purD Phosphoribosylamine--glycine ligase, Methanococcus maripaludis [Q6M079]

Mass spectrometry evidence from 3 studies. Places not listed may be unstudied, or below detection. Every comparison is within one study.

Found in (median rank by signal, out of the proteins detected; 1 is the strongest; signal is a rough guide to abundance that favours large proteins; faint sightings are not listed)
  cultured cells; rank 390 of 730 (3 studies, 240 to 470)
  cultured cells (Methanococcus maripaludis with Desulfovibrio vulgaris); rank 940 of 3000 (1 study)

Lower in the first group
  HR2 coculture sample 1000 vs ancestral coculture [syntrophic coculture of Methanococcus maripaludis and Desulfovibrio vulgaris]: 2.1x (n=5)